# PC P-38:2

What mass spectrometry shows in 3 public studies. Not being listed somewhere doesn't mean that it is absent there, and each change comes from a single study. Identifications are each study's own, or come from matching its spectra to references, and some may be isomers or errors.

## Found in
  blood serum (Mus musculus) [1 study]
  ear skin (Mus musculus) [1 study]
  cerebral cortex (Mus musculus) [1 study]

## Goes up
  ear skin of mice at 10 weeks of age | Spade vs wild type at 10 weeks | 5.7× (n=3)